## V-type H+-transporting ATPase subunit E (RHTO_04091), Rhodotorula toruloides

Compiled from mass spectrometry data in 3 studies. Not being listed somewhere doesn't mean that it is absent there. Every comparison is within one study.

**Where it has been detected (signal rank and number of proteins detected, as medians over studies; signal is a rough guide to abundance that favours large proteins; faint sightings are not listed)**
- cultured cells | rank 280 of 2800 (3 studies, 250 to 610)

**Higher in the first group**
- 120 h stationary phase vs 48 h exponential phase — Rhodotorula toruloides cells grown on xylose in batch bioreactors — 1.6× (n=3)
- 168 h late stationary phase vs 48 h exponential phase — Rhodotorula toruloides cells grown on xylose in batch bioreactors — 1.6× (n=3)